Solute carrier family 45 member 3 (Slc45a3), Mus musculus

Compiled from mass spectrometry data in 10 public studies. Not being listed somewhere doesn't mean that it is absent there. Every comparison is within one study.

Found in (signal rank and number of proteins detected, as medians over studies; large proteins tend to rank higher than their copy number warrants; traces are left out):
oocytes	no. 720 of 3600 (3 studies, 370 to 1500)
MII oocytes	no. 1000 of 5200 (2 studies, 720 to 1300)
late 1-cell embryo	no. 1100 of 5200 (2 studies, 730 to 1500)
late 2-cell embryo	no. 1200 of 5200 (2 studies, 680 to 1700)
splenic red pulp macrophages	no. 1700 of 6400 (1 study)
full-grown oocytes	no. 1600 of 3400 (1 study)

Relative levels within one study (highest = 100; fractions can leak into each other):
4-cell embryo 100, late 2-cell embryo 91, MII oocytes 90, late 1-cell embryo 90, down to blastocyst 23

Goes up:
liver of mice; CDAHFD vs regular chow: 1.5× (n=6)
cultured primary mouse mast cells; IL-4 vs untreated: 1.6× (n=4)
cultured primary mouse mast cells; IgE and IL-4 vs untreated: 1.9× (n=4)
cultured primary mouse mast cells; IL-4 and IL-33 vs untreated: 1.7× (n=4)
cultured primary mouse mast cells; IgE, IL-4 and IL-33 vs untreated: 2× (n=4)
oocytes isolated from mouse ovaries; postnatal day 5 vs day 2: 3.9× (n=6)
oocytes isolated from mouse ovaries; postnatal day 15 vs day 10: 3.7× (n=6)

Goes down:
blastocysts from C57BL/6J female x PWK/PhJ male mice, cultured in vitro from 8-cell embryos vs full-grown oocytes of C57BL/6J female mice; blastocyst vs full-grown oocyte: quantified only in Full-grown oocyte (n=2)